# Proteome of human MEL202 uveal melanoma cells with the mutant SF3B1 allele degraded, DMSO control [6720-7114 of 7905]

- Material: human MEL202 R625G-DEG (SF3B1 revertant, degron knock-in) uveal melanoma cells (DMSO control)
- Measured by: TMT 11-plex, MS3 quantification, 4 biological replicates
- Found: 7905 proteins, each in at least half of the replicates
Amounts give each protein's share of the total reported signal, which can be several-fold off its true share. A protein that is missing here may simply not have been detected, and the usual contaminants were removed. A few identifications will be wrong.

| Rank | Gene | Description | Amount (ppm) |
| --- | --- | --- | --- |
| 6720 | CLEC16A | Protein CLEC16A | 9.4 |
| 6721 | REST | RE1-silencing transcription factor | 9.4 |
| 6722 | CPAP | Centrosomal P4.1-associated protein | 9.4 |
| 6723 | TANK | TRAF family member-associated NF-kappa-B activator | 9.4 |
| 6724 | MINDY2 | Ubiquitin carboxyl-terminal hydrolase MINDY-2 | 9.4 |
| 6725 | RAD1 | Cell cycle checkpoint protein RAD1 | 9.4 |
| 6726 | PRKAR2B | cAMP-dependent protein kinase type II-beta regulatory subunit | 9.4 |
| 6727 | SLC43A1 | Large neutral amino acids transporter small subunit 3 | 9.4 |
| 6728 | FBLL1 | RNA 2'-O-methyltransferase FBLL1 | 9.4 |
| 6729 | PCNX3 | Pecanex-like protein 3 | 9.3 |
| 6730 | BACE2 | Beta-secretase 2 | 9.3 |
| 6731 | RWDD2B | RWD domain-containing protein 2B | 9.3 |
| 6732 | TMBIM6 | Bax inhibitor 1 | 9.3 |
| 6733 | SUV39H1 | Histone-lysine N-methyltransferase SUV39H1 | 9.3 |
| 6734 | TMEM94 | Transmembrane protein 94 | 9.3 |
| 6735 | PLXNA2 | Plexin-A2 | 9.3 |
| 6736 | TTC9C | Tetratricopeptide repeat protein 9C | 9.2 |
| 6737 | TXNRD3 | Thioredoxin reductase 3 | 9.2 |
| 6738 | APH1A | Gamma-secretase subunit APH-1A | 9.2 |
| 6739 | NAA30 | N-alpha-acetyltransferase 30 | 9.2 |
| 6740 | IKZF5 | Zinc finger protein Pegasus | 9.2 |
| 6741 | STAT5B | Signal transducer and activator of transcription 5B | 9.2 |
| 6742 | SLC30A6 | Zinc transporter 6 | 9.2 |
| 6743 | CFAP410 | Cilia- and flagella-associated protein 410 | 9.2 |
| 6744 | HSPBAP1 | HSPB1-associated protein 1 | 9.1 |
| 6745 | ABHD17B | Alpha/beta hydrolase domain-containing protein 17B | 9.1 |
| 6746 | AFTPH | Aftiphilin | 9.1 |
| 6747 | BCAR3 | Breast cancer anti-estrogen resistance protein 3 | 9.1 |
| 6748 | FLYWCH1 | FLYWCH-type zinc finger-containing protein 1 | 9.1 |
| 6749 | ZFYVE21 | Zinc finger FYVE domain-containing protein 21 | 9.1 |
| 6750 | ADGRG1 | Adhesion G-protein coupled receptor G1 | 9.1 |
| 6751 | WDR59 | GATOR2 complex protein WDR59 | 9.1 |
| 6752 | WDR73 | Integrator complex assembly factor WDR73 | 9.1 |
| 6753 | DNAJB2 | DnaJ homolog subfamily B member 2 | 9.1 |
| 6754 | MYH3 | Myosin-3 | 9.1 |
| 6755 | LPGAT1 | Acyl-CoA:lysophosphatidylglycerol acyltransferase 1 | 9.1 |
| 6756 | TSC22D2 | TSC22 domain family protein 2 | 9.1 |
| 6757 | DACT3 | Dapper homolog 3 | 9.1 |
| 6758 | KLHL29 | Kelch-like protein 29 | 9.1 |
| 6759 | ZNF317 | Zinc finger protein 317 | 9 |
| 6760 | DOP1A | Protein DOP1A | 9 |
| 6761 | DTWD1 | tRNA-uridine aminocarboxypropyltransferase 1 | 9 |
| 6762 | PPRC1 | Peroxisome proliferator-activated receptor gamma coactivator-related protein 1 | 9 |
| 6763 | ZRSR2 | U2 small nuclear ribonucleoprotein auxiliary factor 35 kDa subunit-related protein 2 | 9 |
| 6764 | KLF3 | Krueppel-like factor 3 | 9 |
| 6765 | PDE8A | High affinity cAMP-specific and IBMX-insensitive 3',5'-cyclic phosphodiesterase 8A | 9 |
| 6766 | ANTXR2 | Anthrax toxin receptor 2 | 9 |
| 6767 | PTP4A2 | Protein tyrosine phosphatase type IVA 2 | 9 |
| 6768 | NSUN6 | tRNA (cytosine(72)-C(5))-methyltransferase NSUN6 | 9 |
| 6769 | AKIRIN2 | Akirin-2 | 8.9 |
| 6770 | MED7 | Mediator of RNA polymerase II transcription subunit 7 | 8.9 |
| 6771 | OSBPL5 | Oxysterol-binding protein-related protein 5 | 8.9 |
| 6772 | CLCN2 | Chloride channel protein 2 | 8.9 |
| 6773 | CNTFR | Ciliary neurotrophic factor receptor subunit alpha | 8.9 |
| 6774 | WIPI1 | WD repeat domain phosphoinositide-interacting protein 1 | 8.9 |
| 6775 | DCAF12 | DDB1- and CUL4-associated factor 12 | 8.9 |
| 6776 | BIN1 | Myc box-dependent-interacting protein 1 | 8.8 |
| 6777 | TIMP3 | Metalloproteinase inhibitor 3 | 8.8 |
| 6778 | LETMD1 | LETM1 domain-containing protein 1 | 8.8 |
| 6779 | ZNF114 | Zinc finger protein 114 | 8.8 |
| 6780 | C3orf38 | Uncharacterized protein C3orf38 | 8.8 |
| 6781 | UBE2A | Ubiquitin-conjugating enzyme E2 A | 8.8 |
| 6782 | SGO1 | Shugoshin 1 | 8.8 |
| 6783 | DZIP3 | E3 ubiquitin-protein ligase DZIP3 | 8.8 |
| 6784 | GNG7 | Guanine nucleotide-binding protein G(I)/G(S)/G(O) subunit gamma-7 | 8.8 |
| 6785 | KRT8 | Keratin, type II cytoskeletal 8 | 8.8 |
| 6786 | TMEM160 | Transmembrane protein 160 | 8.8 |
| 6787 | TRAPPC13 | Trafficking protein particle complex subunit 13 | 8.8 |
| 6788 | BLOC1S6 | Biogenesis of lysosome-related organelles complex 1 subunit 6 | 8.8 |
| 6789 | OMA1 | Metalloendopeptidase OMA1, mitochondrial | 8.8 |
| 6790 | ASF1B | Histone chaperone ASF1B | 8.8 |
| 6791 | TCEANC2 | Transcription elongation factor A N-terminal and central domain-containing protein 2 | 8.7 |
| 6792 | FBXO6 | F-box only protein 6 | 8.7 |
| 6793 | WDR24 | GATOR2 complex protein WDR24 | 8.7 |
| 6794 | DHRS11 | Dehydrogenase/reductase SDR family member 11 | 8.7 |
| 6795 | DDX60L | Probable ATP-dependent RNA helicase DDX60-like | 8.7 |
| 6796 | ANAPC13 | Anaphase-promoting complex subunit 13 | 8.7 |
| 6797 | TRO | Trophinin | 8.7 |
| 6798 | FOXJ3 | Forkhead box protein J3 | 8.7 |
| 6799 | CAPN5 | Calpain-5 | 8.7 |
| 6800 | WDR13 | WD repeat-containing protein 13 | 8.7 |
| 6801 | TNRC18 | Trinucleotide repeat-containing gene 18 protein | 8.7 |
| 6802 | MED21 | Mediator of RNA polymerase II transcription subunit 21 | 8.7 |
| 6803 | MAD2L2 | Mitotic spindle assembly checkpoint protein MAD2B | 8.7 |
| 6804 | FBH1 | F-box DNA helicase 1 | 8.6 |
| 6805 | MED31 | Mediator of RNA polymerase II transcription subunit 31 | 8.6 |
| 6806 | ZNF696 | Zinc finger protein 696 | 8.6 |
| 6807 | MND1 | Meiotic nuclear division protein 1 homolog | 8.6 |
| 6808 | PLEKHA3 | Pleckstrin homology domain-containing family A member 3 | 8.6 |
| 6809 | AXIN1 | Axin-1 | 8.6 |
| 6810 | PECR | Peroxisomal trans-2-enoyl-CoA reductase | 8.6 |
| 6811 | FAM184A | Protein FAM184A | 8.6 |
| 6812 | BCLAF3 | BCLAF1 and THRAP3 family member 3 | 8.6 |
| 6813 | RNF7 | RING-box protein 2 | 8.6 |
| 6814 | FBXO5 | F-box only protein 5 | 8.6 |
| 6815 | CENPK | Centromere protein K | 8.6 |
| 6816 | NOTCH3 | Neurogenic locus notch homolog protein 3 | 8.6 |
| 6817 | PLCD1 | 1-phosphatidylinositol 4,5-bisphosphate phosphodiesterase delta-1 | 8.6 |
| 6818 | KMT5B | Histone-lysine N-methyltransferase KMT5B | 8.5 |
| 6819 | SREBF1 | Sterol regulatory element-binding protein 1 | 8.5 |
| 6820 | RILP | Rab-interacting lysosomal protein | 8.5 |
| 6821 | SENP5 | Sentrin-specific protease 5 | 8.5 |
| 6822 | RPS6KB2 | Ribosomal protein S6 kinase beta-2 | 8.5 |
| 6823 | SP4 | Transcription factor Sp4 | 8.5 |
| 6824 | IKBKE | Inhibitor of nuclear factor kappa-B kinase subunit epsilon | 8.5 |
| 6825 | MMADHC | Cobalamin trafficking protein CblD | 8.5 |
| 6826 | LMF1 | Lipase maturation factor 1 | 8.5 |
| 6827 | STK17B | Serine/threonine-protein kinase 17B | 8.5 |
| 6828 | FCHSD2 | F-BAR and double SH3 domains protein 2 | 8.5 |
| 6829 | MROH1 | Maestro heat-like repeat-containing protein family member 1 | 8.4 |
| 6830 | PROSER2 | Proline and serine-rich protein 2 | 8.4 |
| 6831 | ZNF511 | Zinc finger protein 511 | 8.4 |
| 6832 | ACAD11 | Acyl-CoA dehydrogenase family member 11 | 8.4 |
| 6833 | PWP2 | Periodic tryptophan protein 2 homolog | 8.4 |
| 6834 | TUBGCP5 | Gamma-tubulin complex component 5 | 8.4 |
| 6835 | PIP5K1C | Phosphatidylinositol 4-phosphate 5-kinase type-1 gamma | 8.4 |
| 6836 | GGNBP2 | Gametogenetin-binding protein 2 | 8.4 |
| 6837 | ACOT8 | Acyl-coenzyme A thioesterase 8 | 8.4 |
| 6838 | SCYL3 | Protein-associating with the carboxyl-terminal domain of ezrin | 8.4 |
| 6839 | ATP7B | Copper-transporting ATPase 2 | 8.4 |
| 6840 | RPAIN | RPA-interacting protein | 8.4 |
| 6841 | LDAF1 | Lipid droplet assembly factor 1 | 8.3 |
| 6842 | DIP2A | Disco-interacting protein 2 homolog A | 8.3 |
| 6843 | ZFYVE19 | Abscission/NoCut checkpoint regulator | 8.3 |
| 6844 | SUPT4H1 | Transcription elongation factor SPT4 | 8.3 |
| 6845 | NPRL2 | GATOR1 complex protein NPRL2 | 8.3 |
| 6846 | GGACT | Gamma-glutamylaminecyclotransferase | 8.3 |
| 6847 | DONSON | Protein downstream neighbor of Son | 8.3 |
| 6848 | CDK11A | Cyclin-dependent kinase 11A | 8.3 |
| 6849 | OTUD3 | OTU domain-containing protein 3 | 8.3 |
| 6850 | PLEKHO1 | Pleckstrin homology domain-containing family O member 1 | 8.2 |
| 6851 | ATXN1 | Ataxin-1 | 8.2 |
| 6852 | PPEF1 | Serine/threonine-protein phosphatase with EF-hands 1 | 8.2 |
| 6853 | EFCAB7 | EF-hand calcium-binding domain-containing protein 7 | 8.2 |
| 6854 | ARSA | Arylsulfatase A | 8.2 |
| 6855 | DAAM2 | Disheveled-associated activator of morphogenesis 2 | 8.2 |
| 6856 | RLIM | E3 ubiquitin-protein ligase RLIM | 8.2 |
| 6857 | NAGPA | N-acetylglucosamine-1-phosphodiester alpha-N-acetylglucosaminidase | 8.2 |
| 6858 | APBA2 | Amyloid-beta A4 precursor protein-binding family A member 2 | 8.2 |
| 6859 | ADARB1 | Double-stranded RNA-specific editase 1 | 8.2 |
| 6860 | CDKN2B | Cyclin-dependent kinase 4 inhibitor B | 8.2 |
| 6861 | HPS1 | BLOC-3 complex member HPS1 | 8.2 |
| 6862 | TBC1D10B | TBC1 domain family member 10B | 8.2 |
| 6863 | CDKN1C | Cyclin-dependent kinase inhibitor 1C | 8.2 |
| 6864 | TSR2 | Pre-rRNA-processing protein TSR2 homolog | 8.2 |
| 6865 | THEMIS2 | Protein THEMIS2 | 8.1 |
| 6866 | ATXN7L2 | Ataxin-7-like protein 2 | 8.1 |
| 6867 | PRKAR1B | cAMP-dependent protein kinase type I-beta regulatory subunit | 8.1 |
| 6868 | SETD5 | Histone-lysine N-methyltransferase SETD5 | 8.1 |
| 6869 | ZNF124 | Zinc finger protein 124 | 8.1 |
| 6870 | CENPO | Centromere protein O | 8.1 |
| 6871 | CDK16 | Cyclin-dependent kinase 16 | 8.1 |
| 6872 | NR2F6 | Nuclear receptor subfamily 2 group F member 6 | 8 |
| 6873 | RAP2A | Ras-related protein Rap-2a | 8 |
| 6874 | ADCY7 | Adenylate cyclase type 7 | 8 |
| 6875 | C4orf54 | Uncharacterized protein C4orf54 | 8 |
| 6876 | SHROOM3 | Protein Shroom3 | 8 |
| 6877 | C18orf21 | UPF0711 protein C18orf21 | 8 |
| 6878 | ZFX | Zinc finger X-chromosomal protein | 8 |
| 6879 | ANAPC10 | Anaphase-promoting complex subunit 10 | 8 |
| 6880 | ZNF264 | Zinc finger protein 264 | 8 |
| 6881 | MTMR4 | Phosphatidylinositol-3,5-bisphosphate 3-phosphatase MTMR4 | 8 |
| 6882 | ZNF286A | Zinc finger protein 286A | 8 |
| 6883 | ZBTB7B | Zinc finger and BTB domain-containing protein 7B | 8 |
| 6884 | ADCY6 | Adenylate cyclase type 6 | 8 |
| 6885 | ANAPC16 | Anaphase-promoting complex subunit 16 | 8 |
| 6886 | CDC6 | Cell division control protein 6 homolog | 8 |
| 6887 | SMAD1 | Mothers against decapentaplegic homolog 1 | 7.9 |
| 6888 | UXS1 | UDP-glucuronic acid decarboxylase 1 | 7.9 |
| 6889 | IFT57 | Intraflagellar transport protein 57 homolog | 7.9 |
| 6890 | TAX1BP3 | Tax1-binding protein 3 | 7.9 |
| 6891 | SMURF1 | E3 ubiquitin-protein ligase SMURF1 | 7.9 |
| 6892 | PLCB1 | 1-phosphatidylinositol 4,5-bisphosphate phosphodiesterase beta-1 | 7.9 |
| 6893 | NRP2 | Neuropilin-2 | 7.9 |
| 6894 | CHCHD1 | Small ribosomal subunit protein mS37 | 7.9 |
| 6895 | USP46 | Ubiquitin carboxyl-terminal hydrolase 46 | 7.9 |
| 6896 | AMACR | Alpha-methylacyl-CoA racemase | 7.9 |
| 6897 | SPRED2 | Sprouty-related, EVH1 domain-containing protein 2 | 7.9 |
| 6898 | TRAFD1 | TRAF-type zinc finger domain-containing protein 1 | 7.9 |
| 6899 | MKS1 | Tectonic-like complex member MKS1 | 7.8 |
| 6900 | GMPR | GMP reductase 1 | 7.8 |
| 6901 | MAN2A2 | Alpha-mannosidase 2x | 7.8 |
| 6902 | OCA2 | P protein | 7.8 |
| 6903 | ZFP91 | E3 ubiquitin-protein ligase ZFP91 | 7.8 |
| 6904 | DLX5 | Homeobox protein DLX-5 | 7.8 |
| 6905 | NOCT | Nocturnin | 7.8 |
| 6906 | RALYL | RNA-binding Raly-like protein | 7.8 |
| 6907 | MED30 | Mediator of RNA polymerase II transcription subunit 30 | 7.8 |
| 6908 | LIN9 | Protein lin-9 homolog | 7.8 |
| 6909 | FHIP1B | FHF complex subunit HOOK-interacting protein 1B | 7.8 |
| 6910 | SEPHS2 | Selenide, water dikinase 2 | 7.8 |
| 6911 | CNTROB | Centrobin | 7.8 |
| 6912 | MAN2B2 | Epididymis-specific alpha-mannosidase | 7.8 |
| 6913 | EXT1 | Exostosin-1 | 7.8 |
| 6914 | USP33 | Ubiquitin carboxyl-terminal hydrolase 33 | 7.7 |
| 6915 | CLK4 | Dual specificity protein kinase CLK4 | 7.7 |
| 6916 | PITX1 | Pituitary homeobox 1 | 7.7 |
| 6917 | SLC5A3 | Sodium/myo-inositol cotransporter | 7.7 |
| 6918 | AGT | Angiotensinogen | 7.7 |
| 6919 | HYAL2 | Hyaluronidase-2 | 7.7 |
| 6920 | SAC3D1 | SAC3 domain-containing protein 1 | 7.7 |
| 6921 | RAB6D | Ras-related protein Rab-6D | 7.7 |
| 6922 | GPC4 | Glypican-4 | 7.7 |
| 6923 | ZCRB1 | Zinc finger CCHC-type and RNA-binding motif-containing protein 1 | 7.7 |
| 6924 | EPB41L1 | Band 4.1-like protein 1 | 7.7 |
| 6925 | TEAD4 | Transcriptional enhancer factor TEF-3 | 7.7 |
| 6926 | CLEC2B | C-type lectin domain family 2 member B | 7.7 |
| 6927 | ZCCHC4 | rRNA N(6)-adenosine-methyltransferase ZCCHC4 | 7.7 |
| 6928 | SLC25A21 | Mitochondrial 2-oxodicarboxylate carrier | 7.7 |
| 6929 | SFXN5 | Sideroflexin-5 | 7.7 |
| 6930 | MT-ND4 | NADH-ubiquinone oxidoreductase chain 4 | 7.7 |
| 6931 | RABAC1 | Prenylated Rab acceptor protein 1 | 7.7 |
| 6932 | TMCO6 | Transmembrane and coiled-coil domain-containing protein 6 | 7.7 |
| 6933 | DALRD3 | DALR anticodon-binding domain-containing protein 3 | 7.6 |
| 6934 | PRXL2C | Peroxiredoxin-like 2C | 7.6 |
| 6935 | CEP76 | Centrosomal protein of 76 kDa | 7.6 |
| 6936 | ASCC1 | Activating signal cointegrator 1 complex subunit 1 | 7.6 |
| 6937 | NR2C2AP | Nuclear receptor 2C2-associated protein | 7.6 |
| 6938 | ANKS1B | Ankyrin repeat and sterile alpha motif domain-containing protein 1B | 7.6 |
| 6939 | PSEN2 | Presenilin-2 | 7.6 |
| 6940 | SLC19A1 | Reduced folate transporter | 7.6 |
| 6941 | GLI4 | Zinc finger protein GLI4 | 7.6 |
| 6942 | SREBF2 | Sterol regulatory element-binding protein 2 | 7.6 |
| 6943 | FAM120B | Constitutive coactivator of peroxisome proliferator-activated receptor gamma | 7.5 |
| 6944 | ATP9B | Probable phospholipid-transporting ATPase IIB | 7.5 |
| 6945 | OGFOD2 | 2-oxoglutarate and iron-dependent oxygenase domain-containing protein 2 | 7.5 |
| 6946 | PEF1 | Peflin | 7.5 |
| 6947 | FAM219A | Protein FAM219A | 7.5 |
| 6948 | TMEM131L | Transmembrane protein 131-like | 7.5 |
| 6949 | RAD9A | Cell cycle checkpoint control protein RAD9A | 7.5 |
| 6950 | PYROXD2 | Pyridine nucleotide-disulfide oxidoreductase domain-containing protein 2 | 7.5 |
| 6951 | DGKD | Diacylglycerol kinase delta | 7.5 |
| 6952 | ARL15 | ADP-ribosylation factor-like protein 15 | 7.5 |
| 6953 | ACTR5 | Actin-related protein 5 | 7.5 |
| 6954 | DENND4A | C-myc promoter-binding protein | 7.4 |
| 6955 | PDE7A | High affinity 3',5'-cyclic-AMP phosphodiesterase 7A | 7.4 |
| 6956 | MCM9 | DNA helicase MCM9 | 7.4 |
| 6957 | NKX2-4 | Homeobox protein Nkx-2.4 | 7.4 |
| 6958 | BLOC1S4 | Biogenesis of lysosome-related organelles complex 1 subunit 4 | 7.4 |
| 6959 | USP54 | Ubiquitin carboxyl-terminal hydrolase 54 | 7.4 |
| 6960 | STAG3 | Cohesin subunit SA-3 | 7.4 |
| 6961 | GFOD2 | Glucose-fructose oxidoreductase domain-containing protein 2 | 7.4 |
| 6962 | CLCN6 | H(+)/Cl(-) exchange transporter 6 | 7.3 |
| 6963 | DES | Desmin | 7.3 |
| 6964 | MTMR8 | Phosphatidylinositol-3,5-bisphosphate 3-phosphatase MTMR8 | 7.3 |
| 6965 | MRPL34 | Large ribosomal subunit protein bL34m | 7.3 |
| 6966 | ODF2 | Outer dense fiber protein 2 | 7.3 |
| 6967 | TMUB1 | Transmembrane and ubiquitin-like domain-containing protein 1 | 7.3 |
| 6968 | PIEZO1 | Piezo-type mechanosensitive ion channel component 1 | 7.3 |
| 6969 | FBRSL1 | Fibrosin-1-like protein | 7.3 |
| 6970 | ABHD2 | Monoacylglycerol lipase ABHD2 | 7.2 |
| 6971 | KMT2E | Inactive histone-lysine N-methyltransferase 2E | 7.2 |
| 6972 | FGGY | FGGY carbohydrate kinase domain-containing protein | 7.2 |
| 6973 | KANSL2 | KAT8 regulatory NSL complex subunit 2 | 7.2 |
| 6974 | NRBF2 | Nuclear receptor-binding factor 2 | 7.2 |
| 6975 | TET1 | Methylcytosine dioxygenase TET1 | 7.2 |
| 6976 | PHAF1 | Phagosome assembly factor 1 | 7.2 |
| 6977 | MTHFSD | Methenyltetrahydrofolate synthase domain-containing protein | 7.2 |
| 6978 | MED29 | Mediator of RNA polymerase II transcription subunit 29 | 7.2 |
| 6979 | FBXO42 | F-box only protein 42 | 7.2 |
| 6980 | GDPD1 | Lysophospholipase D GDPD1 | 7.2 |
| 6981 | RFT1 | Man(5)GlcNAc(2)-PP-dolichol translocation protein RFT1 | 7.2 |
| 6982 | SERINC1 | Serine incorporator 1 | 7.2 |
| 6983 | ZNF14 | Zinc finger protein 14 | 7.1 |
| 6984 | TRIM13 | E3 ubiquitin-protein ligase TRIM13 | 7.1 |
| 6985 | ZNF324 | Zinc finger protein 324A | 7.1 |
| 6986 | STK11 | Serine/threonine-protein kinase STK11 | 7.1 |
| 6987 | PLAT | Tissue-type plasminogen activator | 7.1 |
| 6988 | PPIP5K1 | Inositol hexakisphosphate and diphosphoinositol-pentakisphosphate kinase 1 | 7.1 |
| 6989 | NFKBIL1 | NF-kappa-B inhibitor-like protein 1 | 7.1 |
| 6990 | LRR1 | Leucine-rich repeat protein 1 | 7.1 |
| 6991 | PLEKHH3 | Pleckstrin homology domain-containing family H member 3 | 7.1 |
| 6992 | RCAN3 | Calcipressin-3 | 7.1 |
| 6993 | EIF4EBP3 | Eukaryotic translation initiation factor 4E-binding protein 3 | 7.1 |
| 6994 | DIPK1A | Divergent protein kinase domain 1A | 7.1 |
| 6995 | KLHL26 | Kelch-like protein 26 | 7.1 |
| 6996 | FRA10AC1 | Protein FRA10AC1 | 7 |
| 6997 | FSBP | Fibrinogen silencer-binding protein | 7 |
| 6998 | ARL6IP6 | ADP-ribosylation factor-like protein 6-interacting protein 6 | 7 |
| 6999 | CUEDC1 | CUE domain-containing protein 1 | 7 |
| 7000 | BRSK2 | Serine/threonine-protein kinase BRSK2 | 7 |
| 7001 | PDCD2L | Programmed cell death protein 2-like | 7 |
| 7002 | MAPT | Microtubule-associated protein tau | 7 |
| 7003 | SNX25 | Sorting nexin-25 | 7 |
| 7004 | PUS3 | tRNA pseudouridine(38/39) synthase | 7 |
| 7005 | HTD2 | Hydroxyacyl-thioester dehydratase type 2, mitochondrial | 7 |
| 7006 | UBXN2B | UBX domain-containing protein 2B | 7 |
| 7007 | FMC1 | Protein FMC1 homolog | 7 |
| 7008 | DYNC2I2 | Cytoplasmic dynein 2 intermediate chain 2 | 7 |
| 7009 | AFF1 | AF4/FMR2 family member 1 | 7 |
| 7010 | HAUS8 | HAUS augmin-like complex subunit 8 | 6.9 |
| 7011 | PABPC5 | Polyadenylate-binding protein 5 | 6.9 |
| 7012 | SLC9B2 | Sodium/hydrogen exchanger 9B2 | 6.9 |
| 7013 | HOOK2 | Protein Hook homolog 2 | 6.9 |
| 7014 | ATG12 | Ubiquitin-like protein ATG12 | 6.9 |
| 7015 | TATDN3 | Deoxyribonuclease TATDN3 | 6.9 |
| 7016 | CLDND1 | Claudin domain-containing protein 1 | 6.9 |
| 7017 | BCOR | BCL-6 corepressor | 6.9 |
| 7018 | HDDC3 | Guanosine-3',5'-bis(diphosphate) 3'-pyrophosphohydrolase MESH1 | 6.9 |
| 7019 | ERO1B | ERO1-like protein beta | 6.9 |
| 7020 | VEZF1 | Vascular endothelial zinc finger 1 | 6.9 |
| 7021 | MDK | Midkine | 6.9 |
| 7022 | LRRC8B | Volume-regulated anion channel subunit LRRC8B | 6.9 |
| 7023 | GMCL1 | Germ cell-less protein-like 1 | 6.8 |
| 7024 | MTERF2 | Transcription termination factor 2, mitochondrial | 6.8 |
| 7025 | SLC47A1 | Multidrug and toxin extrusion protein 1 | 6.8 |
| 7026 | ALG14 | UDP-N-acetylglucosamine transferase subunit ALG14 | 6.8 |
| 7027 | AGFG2 | Arf-GAP domain and FG repeat-containing protein 2 | 6.8 |
| 7028 | FLRT2 | Leucine-rich repeat transmembrane protein FLRT2 | 6.8 |
| 7029 | B4GALT1 | Beta-1,4-galactosyltransferase 1 | 6.8 |
| 7030 | TRAF3 | TNF receptor-associated factor 3 | 6.8 |
| 7031 | SHKBP1 | SH3KBP1-binding protein 1 | 6.7 |
| 7032 | CTU1 | Cytoplasmic tRNA 2-thiolation protein 1 | 6.7 |
| 7033 | TBCEL | Tubulin-specific chaperone cofactor E-like protein | 6.7 |
| 7034 | ARHGAP23 | Rho GTPase-activating protein 23 | 6.7 |
| 7035 | DOCK9 | Dedicator of cytokinesis protein 9 | 6.7 |
| 7036 | MSL2 | E3 ubiquitin-protein ligase MSL2 | 6.7 |
| 7037 | DNLZ | DNL-type zinc finger protein | 6.7 |
| 7038 | POC1A | POC1 centriolar protein homolog A | 6.7 |
| 7039 | ITPKC | Inositol-trisphosphate 3-kinase C | 6.7 |
| 7040 | SPINDOC | Spindlin interactor and repressor of chromatin-binding protein | 6.6 |
| 7041 | CCDC32 | Coiled-coil domain-containing protein 32 | 6.6 |
| 7042 | RGPD5 | RANBP2-like and GRIP domain-containing protein 5/6 | 6.6 |
| 7043 | SFR1 | Swi5-dependent recombination DNA repair protein 1 homolog | 6.6 |
| 7044 | OLFML2A | Olfactomedin-like protein 2A | 6.6 |
| 7045 | FANCA | Fanconi anemia group A protein | 6.6 |
| 7046 | MLLT3 | Protein AF-9 | 6.6 |
| 7047 | SKIL | Ski-like protein | 6.6 |
| 7048 | PLXNB3 | Plexin-B3 | 6.6 |
| 7049 | TRIM36 | E3 ubiquitin-protein ligase TRIM36 | 6.6 |
| 7050 | PDSS1 | All trans-polyprenyl-diphosphate synthase PDSS1 | 6.6 |
| 7051 | SH2B1 | SH2B adapter protein 1 | 6.6 |
| 7052 | DENND1A | DENN domain-containing protein 1A | 6.6 |
| 7053 | FER1L6 | Fer-1-like protein 6 | 6.6 |
| 7054 | TMEM231 | Transmembrane protein 231 | 6.5 |
| 7055 | RBM4B | RNA-binding protein 4B | 6.5 |
| 7056 | TICAM1 | TIR domain-containing adapter molecule 1 | 6.5 |
| 7057 | ZNF174 | Zinc finger protein 174 | 6.5 |
| 7058 | MYC | Myc proto-oncogene protein | 6.5 |
| 7059 | ZNF692 | Zinc finger protein 692 | 6.5 |
| 7060 | MCOLN1 | Mucolipin-1 | 6.5 |
| 7061 | MIS18A | Protein Mis18-alpha | 6.5 |
| 7062 | ZNF184 | Zinc finger protein 184 | 6.5 |
| 7063 | CDK18 | Cyclin-dependent kinase 18 | 6.5 |
| 7064 | CARD8 | Caspase recruitment domain-containing protein 8 | 6.5 |
| 7065 | TGIF2 | Homeobox protein TGIF2 | 6.5 |
| 7066 | DNAJC6 | Auxilin | 6.4 |
| 7067 | YAE1 | Protein YAE1 homolog | 6.4 |
| 7068 | FUT11 | GDP-fucose protein O-fucosyltransferase 4 | 6.4 |
| 7069 | CUEDC2 | CUE domain-containing protein 2 | 6.4 |
| 7070 | KLHDC2 | Kelch domain-containing protein 2 | 6.4 |
| 7071 | ST3GAL1 | CMP-N-acetylneuraminate-beta-galactosamide-alpha-2,3-sialyltransferase 1 | 6.4 |
| 7072 | TEAD1 | Transcriptional enhancer factor TEF-1 | 6.4 |
| 7073 | KAT5 | Histone acetyltransferase KAT5 | 6.4 |
| 7074 | KLF10 | Krueppel-like factor 10 | 6.4 |
| 7075 | ZNF777 | Zinc finger protein 777 | 6.4 |
| 7076 | GRK6 | G protein-coupled receptor kinase 6 | 6.4 |
| 7077 | NUDT8 | Mitochondrial coenzyme A diphosphatase NUDT8 | 6.4 |
| 7078 | PPP1R12B | Protein phosphatase 1 regulatory subunit 12B | 6.4 |
| 7079 | FEZ2 | Fasciculation and elongation protein zeta-2 | 6.3 |
| 7080 | SMAD9 | Mothers against decapentaplegic homolog 9 | 6.3 |
| 7081 | SMIM7 | Small integral membrane protein 7 | 6.3 |
| 7082 | DCUN1D4 | DCN1-like protein 4 | 6.3 |
| 7083 | PRKD2 | Serine/threonine-protein kinase D2 | 6.3 |
| 7084 | MAST3 | Microtubule-associated serine/threonine-protein kinase 3 | 6.3 |
| 7085 | STMN3 | Stathmin-3 | 6.3 |
| 7086 | GPRASP2 | G-protein coupled receptor-associated sorting protein 2 | 6.3 |
| 7087 | PACS2 | Phosphofurin acidic cluster sorting protein 2 | 6.3 |
| 7088 | SLC38A1 | Sodium-coupled neutral amino acid symporter 1 | 6.3 |
| 7089 | ATP6V0C | V-type proton ATPase 16 kDa proteolipid subunit c | 6.3 |
| 7090 | FBXL6 | F-box/LRR-repeat protein 6 | 6.3 |
| 7091 | SENP1 | Sentrin-specific protease 1 | 6.3 |
| 7092 | BAD | Bcl2-associated agonist of cell death | 6.2 |
| 7093 | DCBLD2 | Discoidin, CUB and LCCL domain-containing protein 2 | 6.2 |
| 7094 | ZBTB17 | Zinc finger and BTB domain-containing protein 17 | 6.2 |
| 7095 | AASDH | Beta-alanine-activating enzyme | 6.2 |
| 7096 | NPAT | Protein NPAT | 6.2 |
| 7097 | RNF139 | E3 ubiquitin-protein ligase RNF139 | 6.2 |
| 7098 | ATP5MJ | ATP synthase F(0) complex subunit j, mitochondrial | 6.2 |
| 7099 | ABHD3 | Phospholipase ABHD3 | 6.1 |
| 7100 | MIER2 | Mesoderm induction early response protein 2 | 6.1 |
| 7101 | CDIP1 | Cell death-inducing p53-target protein 1 | 6.1 |
| 7102 | DDX11L8 | Putative ATP-dependent DNA helicase DDX11-like protein 8 | 6.1 |
| 7103 | ZDHHC17 | Palmitoyltransferase ZDHHC17 | 6.1 |
| 7104 | NECTIN3 | Nectin-3 | 6.1 |
| 7105 | TBC1D31 | TBC1 domain family member 31 | 6.1 |
| 7106 | GJC1 | Gap junction gamma-1 protein | 6.1 |
| 7107 | MAML1 | Mastermind-like protein 1 | 6 |
| 7108 | ZNF496 | Zinc finger protein 496 | 6 |
| 7109 | BIRC7 | Baculoviral IAP repeat-containing protein 7 | 6 |
| 7110 | CHD5 | Chromodomain-helicase-DNA-binding protein 5 | 6 |
| 7111 | LENG1 | Leukocyte receptor cluster member 1 | 6 |
| 7112 | DYRK2 | Dual specificity tyrosine-phosphorylation-regulated kinase 2 | 6 |
| 7113 | SIMC1 | SUMO-interacting motif-containing protein 1 | 6 |
| 7114 | HOXC4 | Homeobox protein Hox-C4 | 6 |